# Pcgf1 (Polycomb group RING finger protein 1), Mus musculus

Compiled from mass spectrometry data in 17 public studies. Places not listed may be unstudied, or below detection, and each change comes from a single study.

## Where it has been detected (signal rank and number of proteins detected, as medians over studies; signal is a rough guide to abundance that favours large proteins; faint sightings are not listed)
- MIN6 cells; no. 2200 of 8300 (1 study)
- Th17 cells; no. 2300 of 6000 (1 study)
- hepatoma cells; no. 5100 of 8600 (1 study)
- T cells; no. 4800 of 7400 (1 study)
- CD8+ T cells; no. 5100 of 7900 (1 study)
- embryonic fibroblasts; no. 5500 of 8800 (1 study)

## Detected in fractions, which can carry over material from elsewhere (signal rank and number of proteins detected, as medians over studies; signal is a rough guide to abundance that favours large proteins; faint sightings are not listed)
- embryonic stem cells, chromatin; no. 1900 of 7900 (1 study)

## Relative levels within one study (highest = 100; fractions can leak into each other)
- fractions of neural stem cells: nucleus 100, whole 25

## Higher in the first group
- activated vs naive, in primary B cells from mouse lymph nodes: quantified only in Activated control (n=3)
- CD3/CD28 stimulation for 48 h vs not stimulated, Foxk1 knockout, in CD8+ T cells from wild-type mice: 2-fold (n=4)
- 24 h of epiblast-like cell induction vs untreated, in mouse embryonic stem cells (E14TG2a) differentiated towards epiblast-like cells: 2.1-fold (n=4)

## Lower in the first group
- untreated culture for 12 h vs 0 h, in cultured early preimplantation embryos of mice: 6.5-fold (n=2)
- Ndufs4 knockout vs non-targeting control, in allograft tumors of mouse melanoma cells grown in C57BL/6 mice: 1.4-fold (n=4)
- 4F mini-oocytes (day 21) vs in vivo fully grown oocytes, in oocyte-like cells (mini-oocytes) induced in culture from mouse embryonic stem cells vs fully grown oocytes collected from ovaries of mice: 1.8-fold (n=3)
- zygotene vs leptotene spermatocytes, in sorted male germ cells from mouse testis: 2.8-fold (n=3)

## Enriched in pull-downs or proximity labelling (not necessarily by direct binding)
- Klf2 pull-down vs control pull-down, in nuclear extracts of mouse embryonic stem cells incubated with beads: 2.4-fold (n=2, technical repeats)

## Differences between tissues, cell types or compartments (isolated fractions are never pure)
- nucleus vs whole cell input, in mouse neural stem cells: 4-fold higher (n=4)

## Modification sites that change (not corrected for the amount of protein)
- S3 phosphorylation (Q8R023): etoposide (0.5 µM, 4 h) vs untreated, in mouse embryonic stem cells grown in SILAC medium: 1.6-fold lower (n=2)